**glt-1 (Excitatory amino acid transporter), Caenorhabditis elegans [Q10901]**

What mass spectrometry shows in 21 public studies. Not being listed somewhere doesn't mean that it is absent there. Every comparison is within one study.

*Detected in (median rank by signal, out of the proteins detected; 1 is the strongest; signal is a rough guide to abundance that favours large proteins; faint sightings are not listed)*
  L4 larva: rank 1200 of 6000 (1 study)
  whole body: rank 1500 of 5200 (6 studies, 900 to 2100)
  adult worm: rank 930 of 1900 (1 study)
  young adult: rank 1700 of 5200 (2 studies, 1600 to 1700)
  whole animal: rank 1800 of 5500 (2 studies)
  whole organism: rank 1600 of 3800 (7 studies, 440 to 3200)
  dauer larva: rank 1600 of 3100 (1 study)
  gravid adult: rank 1900 of 3400 (1 study)
  larva: rank 2000 of 3300 (1 study)

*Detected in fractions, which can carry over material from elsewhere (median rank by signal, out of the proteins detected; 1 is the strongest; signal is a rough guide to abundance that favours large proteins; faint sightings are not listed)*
  L4 larva, mitochondria: rank 1000 of 5900 (1 study)
  whole animal, insoluble fraction: rank 1100 of 3900 (1 study)

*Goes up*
  single whole adult Caenorhabditis elegans worms; adult day 10 vs adult day 1: 2.5x (n=10)
  single whole adult Caenorhabditis elegans worms; adult day 5 vs adult day 1: 3.6x (n=11)
  single whole aged Caenorhabditis elegans worms; mobility class C vs mobility class A: 2x (n=10)
  single whole aged Caenorhabditis elegans worms; mobility class C vs mobility class B: 1.9x (n=10)

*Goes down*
  soluble fraction of lysate from non-synchronized hsp-17 deletion Caenorhabditis elegans heated at 37 °C; added Sip1 vs no added chaperone: 1.7x (n=4)
  whole adult C. elegans worms; daf-2(e1370) vs wild type, both at day 15 of adulthood: 1.8x (n=4)